# Protein content of whole wild-type Caenorhabditis elegans adults (N2, day 2) (1 to 274 of 5207)

Whole wild-type (N2) Caenorhabditis elegans hermaphrodites were collected on the second day of adulthood and lysed completely, so the sample covers every tissue of the animal, including muscle, intestine, germline and embryos carried in the uterus. Proteins were measured by label-free data-independent mass spectrometry.

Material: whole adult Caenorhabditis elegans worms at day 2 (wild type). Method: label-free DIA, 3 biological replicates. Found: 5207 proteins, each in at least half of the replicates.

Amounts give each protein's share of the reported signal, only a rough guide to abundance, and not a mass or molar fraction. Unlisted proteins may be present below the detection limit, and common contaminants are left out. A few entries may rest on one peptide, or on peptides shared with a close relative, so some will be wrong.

Elongation factor 1-alpha (eef-1A.1): 2.5%; Adenosylhomocysteinase (ahcy-1): 1%; Large ribosomal subunit protein eL13 (rpl-13): 0.85%; Large ribosomal subunit protein uL2 (rpl-8): 0.84%; Large ribosomal subunit protein uL29 (rpl-35): 0.77%; Large ribosomal subunit protein eL28 (rpl-28): 0.77%; Nucleoside diphosphate kinase (ndk-1): 0.76%; Small ribosomal subunit protein uS10 (rps-20): 0.76%; Small ribosomal subunit protein eS26 (rps-26): 0.71%; Large ribosomal subunit protein eL18 (rpl-18): 0.67%; Large ribosomal subunit protein eL36 (rpl-36): 0.67%; Small ribosomal subunit protein eS1 (rps-3A): 0.66%; Small ribosomal subunit protein uS13 (rps-18): 0.66%.
Large ribosomal subunit protein uL16 (rpl-10L): 0.66%; Elongation factor 2 (eef-2): 0.65%; Large ribosomal subunit protein uL22 (rpl-17): 0.65%; Large ribosomal subunit protein eL34 (rpl-34): 0.65%; Small ribosomal subunit protein uS12 (rps-23): 0.64%; 60S ribosomal protein L32 (rpl-32): 0.64%; Large ribosomal subunit protein eL42 (rpl-36A): 0.62%; Large ribosomal subunit protein uL4 (rpl-4): 0.61%; Large ribosomal subunit protein uL30 (rpl-7): 0.6%; Large ribosomal subunit protein eL31 (rpl-31): 0.6%; Small ribosomal subunit protein uS5 (rps-2): 0.6%; Small ribosomal subunit protein uS11 (rps-14): 0.6%; Small ribosomal subunit protein eS19 (rps-19): 0.58%.
Small ribosomal subunit protein uS2 (rps-0): 0.57%; Myosin-4 (unc-54/myo-1/myo-2): 0.53%; Probable arginine kinase F46H5.3 (F46H5.3): 0.53%; Large ribosomal subunit protein uL24 (rpl-26): 0.52%; Small ribosomal subunit protein uS19 (rps-15): 0.52%; Large ribosomal subunit protein eL19 (rpl-19): 0.52%; Large ribosomal subunit protein eL8 (rpl-7A): 0.51%; Small ribosomal subunit protein uS7 (rps-5): 0.51%; Small ribosomal subunit protein eS4 (rps-4): 0.51%; Large ribosomal subunit protein eL21 (rpl-21): 0.51%; Vitellogenin-6 (vit-6): 0.49%; Large ribosomal subunit protein uL14 (rpl-23): 0.49%; Small ribosomal subunit protein RACK1 (rack-1): 0.48%.
Small ribosomal subunit protein uS9 (rps-16): 0.48%; Heat shock protein hsp-1 (hsp-1/hsp-6/hsp-3/…): 0.48%; ADP/ATP translocase (ant-1.1): 0.47%; Histone H4 (his-1): 0.47%; Large ribosomal subunit protein uL10 (rplp-0/rplp-2.1/rplp-1): 0.47%; Small ribosomal subunit protein eS17 (rps-17): 0.47%; Small ribosomal subunit protein uS17 (rps-11): 0.47%; Paramyosin (unc-15): 0.46%; Large ribosomal subunit protein uL23B (rpl-23A.2/rpl-23A.1): 0.46%; Small ribosomal subunit protein eS25 (rps-25): 0.45%; Large ribosomal subunit protein uL15 (rpl-27a): 0.45%; ATP synthase subunit beta, mitochondrial (atp-2): 0.44%; Small ribosomal subunit protein uS3 (rps-3): 0.44%.
Small ribosomal subunit protein eS27 (rps-27): 0.44%; Large ribosomal subunit protein eL30 (rpl-30): 0.44%; Large ribosomal subunit protein eL22 (rpl-22): 0.43%; Small ribosomal subunit protein uS4 (rps-9): 0.42%; Large ribosomal subunit protein uL11 (rpl-12): 0.42%; Large ribosomal subunit protein eL6 (rpl-6): 0.41%; Large ribosomal subunit protein eL20 (rpl-18A): 0.4%; Large ribosomal subunit protein uL6 (rpl-9): 0.4%; Large ribosomal subunit protein uL3 (rpl-3): 0.4%; Small ribosomal subunit protein eS6 (rps-6): 0.4%; Small ribosomal subunit protein uS14 (rps-29): 0.39%; Small ribosomal subunit protein uS15 (rps-13): 0.38%; ATP synthase subunit alpha, mitochondrial (atp-1): 0.38%.
Glutamate dehydrogenase (gdh-1): 0.37%; Large ribosomal subunit protein eL15 (rpl-15): 0.37%; Large ribosomal subunit protein eL39 (rpl-39): 0.36%; Translationally-controlled tumor protein homolog (tct-1): 0.36%; Stress-induced protein 1 (sip-1): 0.36%; Small ribosomal subunit protein eS8 (rps-8): 0.36%; Ubiquitin-like domain-containing protein (fau-1): 0.34%; Large ribosomal subunit protein uL1 (rpl-10a): 0.34%; Small ribosomal subunit protein eS28 (rps-28): 0.34%; Large ribosomal subunit protein eL14 (rpl-14): 0.34%; Large ribosomal subunit protein eL38 (rpl-38): 0.34%; Large ribosomal subunit protein uL13 (rpl-13A): 0.34%; Protein unc-87 (unc-87): 0.33%.
Probable voltage-dependent anion-selective channel (vdac-1): 0.32%; Large ribosomal subunit protein eL24 (rpl-24): 0.31%; Fructose-bisphosphate aldolase 2 (aldo-2): 0.31%; Heat shock protein 90 (hsp-90/enpl-1): 0.31%; Probable methylmalonate-semialdehyde/malonate-semialdehyde dehydrogenase [acylating], mitochondrial (alh-8): 0.3%; Probable elongation factor 1-gamma (eef-1G): 0.3%; Large ribosomal subunit protein eL27 (rpl-27): 0.3%; Enolase (enol-1): 0.29%; Ribosomal Protein, Small subunit (rps-15a): 0.29%; Large ribosomal subunit protein eL43 (rpl-37A): 0.28%; Probable S-adenosylmethionine synthase 1 (sams-1/sams-3/sams-4/…): 0.28%; Probable enoyl-CoA hydratase, mitochondrial (ech-6): 0.27%; Short/branched chain specific acyl-CoA dehydrogenase, mitochondrial (acdh-1): 0.27%.
Large ribosomal subunit protein uL18 (rpl-5): 0.27%; Large ribosomal subunit protein eL33 (rpl-35A): 0.26%; Tropomyosin isoforms a/b/d/f (lev-11): 0.25%; Ubiquitin-like protein 1-ribosomal protein eS31 fusion protein (rps-27A): 0.25%; Vitellogenin-5 (vit-5/vit-4/vit-3/…): 0.25%; Protein disulfide-isomerase 2 (pdi-2/pdi-1): 0.24%; MIF4G domain-containing protein (ifg-1): 0.24%; Small ribosomal subunit protein eS12 (rps-12): 0.24%; Probable citrate synthase, mitochondrial (cts-1): 0.23%; 14-3-3-like protein 1 (par-5/ftt-2): 0.23%; Malate dehydrogenase, mitochondrial (mdh-2): 0.23%; V-type proton ATPase subunit E (vha-8): 0.23%; Phosphoglucomutase-2 (pgm-2): 0.23%.
Large ribosomal subunit protein uL5B (rpl-11.2/rpl-11.1): 0.23%; Calponin-like protein OV9M (clik-1): 0.22%; 32 kDa beta-galactoside-binding lectin (lec-1): 0.22%; CSD domain-containing protein (cey-2): 0.21%; Calreticulin (crt-1): 0.21%; Cytochrome c 2.1 (cyc-2.1/cyc-2.2): 0.2%; Proteasome subunit beta type-2 (pbs-4): 0.2%; V-type proton ATPase catalytic subunit A (vha-13): 0.2%; Nascent polypeptide-associated complex subunit alpha (icd-2): 0.2%; Calponin-homology (CH) domain-containing protein (cpn-3): 0.2%; Invertebrate-type lysozyme 2 (ilys-2): 0.2%; Hyaluronan/mRNA-binding protein domain-containing protein (vig-1): 0.19%; Phosphate carrier protein, mitochondrial (F01G4.6): 0.19%.
Small ribosomal subunit protein eS7 (rps-7): 0.19%; Chaperonin homolog Hsp-60, mitochondrial (hsp-60): 0.19%; Malate dehydrogenase, cytoplasmic (mdh-1): 0.19%; Nucleoside hydrolase (Y43F8C.13): 0.19%; Vitellogenin-2 (vit-2/vit-1): 0.19%; ATP-dependent RNA helicase cgh-1 (cgh-1): 0.19%; Phosphoenolpyruvate carboxykinase [GTP] (pck-2): 0.19%; Disorganized muscle protein 1 (dim-1): 0.18%; FIP (Fungus-Induced Protein) Related (fipr-21): 0.18%; Phosphoethanolamine N-methyltransferase 2 (pmt-2): 0.18%; Actin-2 (act-2/act-4/act-1/…): 0.18%; Peroxiredoxin prdx-2 (prdx-2): 0.18%; Probable aconitate hydratase, mitochondrial (aco-2): 0.18%.
peptidylprolyl isomerase (fkb-2): 0.18%; Serine hydroxymethyltransferase (mel-32): 0.17%; Plectin/eS10 N-terminal domain-containing protein (rps-10): 0.17%; Eukaryotic translation initiation factor 5A-2 (iff-2/iff-1): 0.16%; Fatty acid-binding protein homolog 6 (lbp-6): 0.16%; Large ribosomal subunit protein uL23A (rpl-23A.1/rpl-23A.2): 0.16%; Oligomycin sensitivity conferral protein (atp-3): 0.16%; V-type proton ATPase subunit B 1 (vha-12/spe-5): 0.15%; RNAi-Induced Longevity (ril-1): 0.15%; Eukaryotic translation initiation factor 5A-1 (iff-1/iff-2): 0.15%; Isocitrate dehydrogenase [NADP] (idh-1): 0.14%; Polyadenylate-binding protein (pab-1): 0.14%; Tubulin beta-2 chain (tbb-2/mec-7/tbb-4): 0.14%.
Troponin I 2 (unc-27/tni-4/tni-1/…): 0.14%; F-ATPase gamma subunit (CELE_Y69A2AR.18): 0.14%; Small ribosomal subunit protein eS24 (rps-24): 0.14%; rRNA 2'-O-methyltransferase fibrillarin (fib-1): 0.14%; Protein LSM14 homolog car-1 (car-1): 0.14%; Retinol dehydrogenase 7 (dhs-20): 0.14%; Cytochrome b-c1 complex subunit 1, mitochondrial (ucr-1): 0.14%; Calcium-transporting ATPase (sca-1): 0.14%; Glycine--tRNA ligase (gars-1): 0.13%; Putative ATP synthase subunit epsilon, mitochondrial (R05D3.6): 0.13%; Acetyl-CoA acetyltransferase homolog, mitochondrial (kat-1): 0.13%; Translocon-associated protein subunit alpha (trap-1): 0.13%; Peptidyl-prolyl cis-trans isomerase 7 (cyn-7/cyn-1/cyn-2/…): 0.13%.
Aspartic protease 1 (asp-1): 0.13%; Protein disulfide-isomerase 1 (pdi-1/C14B9.2): 0.13%; 32 kDa beta-galactoside-binding lectin lec-3 (lec-3): 0.12%; Fatty-acid and retinol-binding protein 2 (far-2): 0.12%; Eukaryotic initiation factor 4A (inf-1): 0.12%; Transcription factor BTF3 homolog (icd-1): 0.12%; 60S ribosomal protein L29 (rpl-29): 0.12%; Probable elongation factor 1-beta/1-delta 1 (eef-1B.1/eef-1B.2): 0.12%; peptide-methionine (S)-S-oxide reductase (msra-1): 0.12%; Staphylococcal nuclease domain-containing protein 1 (tsn-1): 0.12%; Profilin-1 (pfn-1): 0.11%; ATP synthase subunit d, mitochondrial (atp-5): 0.11%; 3-hydroxyisobutyryl-CoA hydrolase, mitochondrial (hach-1): 0.11%.
Large ribosomal subunit protein eL37 (rpl-37.2): 0.11%; Proteasome subunit beta (pbs-1): 0.11%; Troponin T (mup-2): 0.11%; Pyruvate kinase (pyk-1): 0.11%; RRM domain-containing protein (sqd-1): 0.11%; Peptidase M24 domain-containing protein (CELE_W08E12.7): 0.11%; Nop domain-containing protein (nol-58): 0.1%; Cytochrome b-c1 complex subunit Rieske, mitochondrial (isp-1): 0.1%; Putative aldehyde dehydrogenase family 7 member A1 homolog (alh-9): 0.1%; Nucleosome assembly protein 1-like 1 (nap-1): 0.1%; 3-ketoacyl-CoA thiolase, mitochondrial (acaa-2): 0.1%; Cathepsin L-like (cpl-1): 0.1%; K Homology domain-containing protein (vgln-1): 0.1%.
Triosephosphate isomerase (tpi-1): 0.1%; Adenosine kinase (adk-1): 0.1%; Fatty acid-binding protein homolog 2 (lbp-2/lbp-1): 0.099%; CSD domain-containing protein (cey-3): 0.099%; Glycogen [starch] synthase (gsy-1): 0.098%; Fatty acid-binding protein homolog 9 (lbp-9): 0.097%; 2-oxoglutarate dehydrogenase, mitochondrial (ogdh-1): 0.097%; Translocon-associated protein subunit delta (trap-4): 0.095%; Hypoxanthine phosphoribosyltransferase (hprt-1): 0.094%; Elongation factor-like 1 (CELE_K10C3.5): 0.093%; Transmembrane protein 53 (CELE_T10B11.6): 0.091%; Mitochondrial prohibitin complex protein 2 (phb-2): 0.09%; Intermediate filament protein ifb-1 (ifb-1/ifb-2): 0.09%.
Probable electron transfer flavoprotein subunit alpha, mitochondrial (F27D4.1): 0.09%; Putative H/ACA ribonucleoprotein complex subunit 2-like protein (Y48A6B.3): 0.088%; peroxidase (skpo-3): 0.088%; Collagen alpha-2(IV) chain (let-2): 0.088%; Nucleolar protein 56 (nol-56): 0.087%; ATP synthase F(0) complex subunit B2, mitochondrial (asb-2/asb-1): 0.086%; Aspartic protease 6 (asp-6): 0.085%; Probable 4-aminobutyrate aminotransferase, mitochondrial (gta-1): 0.084%; ATP synthase F(0) complex subunit e, mitochondrial (CELE_R04F11.2): 0.084%; Translocon-associated protein subunit beta (trap-2): 0.084%; Eukaryotic translation initiation factor 3 subunit A (egl-45): 0.082%; Zinc finger protein ztf-7 (ztf-7): 0.081%; Dihydrolipoyl dehydrogenase, mitochondrial (dld-1): 0.081%.
Ras-related protein Rab-10 (rab-10): 0.081%; Tubulin alpha-2 chain (tba-2): 0.081%; Large ribosomal subunit protein P2 (rplp-2.1/rplp-0/rplp-1): 0.078%; HTH OST-type domain-containing protein (lotr-1): 0.078%; CUE domain-containing protein (CELE_Y71F9AL.9): 0.077%; Adenylate kinase (let-754): 0.076%; Mitochondrial prohibitin complex protein 1 (phb-1): 0.076%; Protein arginine N-methyltransferase 1 (prmt-1): 0.075%; Probable isocitrate dehydrogenase [NAD] subunit alpha, mitochondrial (idha-1): 0.075%; Putative ATP synthase subunit f, mitochondrial (R53.4): 0.074%; peptidylprolyl isomerase (fkb-6): 0.074%; Aspartyl aminopeptidase (dnpp-1): 0.074%; ATP synthase subunit e, mitochondrial (CELE_F44E5.1): 0.073%.
Acetyl-CoA C-acetyltransferase (CELE_T02G5.7): 0.073%; T-complex protein 1 subunit eta (cct-7): 0.073%; Probable V-type proton ATPase subunit G (vha-10): 0.072%; Nematode cuticle collagen N-terminal domain-containing protein (col-143): 0.072%; Probable phosphoglycerate kinase (pgk-1): 0.072%; Probable ATP synthase subunit g 2, mitochondrial (asg-2/asg-1): 0.071%; Co-chaperone protein daf-41 (daf-41): 0.071%; Alpha-1,4 glucan phosphorylase (pygl-1): 0.071%; Secreted protein (perm-2): 0.07%; ATP synthase subunit delta, mitochondrial (F58F12.1): 0.07%; Integrin alpha pat-2 (pat-2): 0.07%; 26S protease regulatory subunit 6A (rpt-5): 0.069%; Importin N-terminal domain-containing protein (imb-3): 0.069%.
Cytochrome c domain-containing protein (cyc-1): 0.069%; T-complex protein 1 subunit gamma (cct-3): 0.068%; 6-phosphogluconate dehydrogenase, decarboxylating (T25B9.9): 0.068%; Hydroxyacid-oxoacid transhydrogenase, mitochondrial (hphd-1): 0.068%; Protein F37C4.5 (F37C4.5): 0.068%; T-complex protein 1 subunit beta (cct-2): 0.068%; Lamin-1 (lmn-1): 0.068%; Protein transport protein Sec61 subunit beta (sec-61.b): 0.067%; Fructose-bisphosphate aldolase 1 (aldo-1): 0.067%; T-complex protein 1 subunit delta (cct-4): 0.066%; Heat shock protein 110 (hsp-110): 0.066%; Probable small nuclear ribonucleoprotein Sm D2 (snr-4): 0.066%; Lupus La protein (ssb-1): 0.066%.
Probable V-type proton ATPase subunit H 2 (vha-15): 0.066%; Peptidyl-prolyl cis-trans isomerase 5 (cyn-5/cyn-6): 0.066%; Polysaccharide biosynthesis domain-containing protein (CELE_Y54E5A.5): 0.065%; 26S proteasome non-ATPase regulatory subunit 7 (rpn-8): 0.065%; Actin-depolymerizing factor 1, isoforms a/b (F53E2.2): 0.064%; Cytoplasmic aconitate hydratase (aco-1): 0.064%; Heat shock protein Hsp-12.2 (hsp-12.2): 0.064%; Probable elongation factor 1-beta/1-delta 2 (eef-1B.2/eef-1B.1): 0.063%; NADH dehydrogenase [ubiquinone] 1 alpha subcomplex subunit 2 (ndua-2): 0.063%; Papilin (mig-6): 0.063%; Translation machinery-associated protein 7 homolog (F49C12.11): 0.063%; Probable pyruvate dehydrogenase E1 component subunit alpha, mitochondrial (pdha-1): 0.063%; Uncharacterized protein (tag-18): 0.063%.
10 kDa heat shock protein, mitochondrial (CELE_Y22D7AL.10): 0.062%; Acetyl-CoA hydrolase (acer-1): 0.062%; Aggrecan core protein (CELE_T23E7.2): 0.062%; Hemicentin (him-4): 0.062%; Ras GTPase-activating protein-binding protein gtbp-1 (gtbp-1): 0.062%; HMG box domain-containing protein (hmg-1.1): 0.062%; Fructose-1,6-bisphosphatase isozyme 2 (fbp-1): 0.062%; Glutamine synthetase (gln-3): 0.061%; GTP-binding nuclear protein ran-1 (ran-1): 0.06%; Kettin homolog (ketn-1/ajm-1): 0.06%; E1 ubiquitin-activating enzyme (uba-1): 0.06%; Sodium/potassium-transporting ATPase subunit alpha (eat-6): 0.06%; (3R)-3-hydroxyacyl-CoA dehydrogenase (dhs-25): 0.059%.
CSD domain-containing protein (cey-4): 0.059%.

Translation machinery dominates the top, with elongation factor 1-alpha and dozens of ribosomal proteins, alongside body-wall muscle proteins such as myosin heavy chain and paramyosin. Vitellogenin-6, the yolk protein made by the intestine and taken up by oocytes, ranks high, as expected in gravid young adults.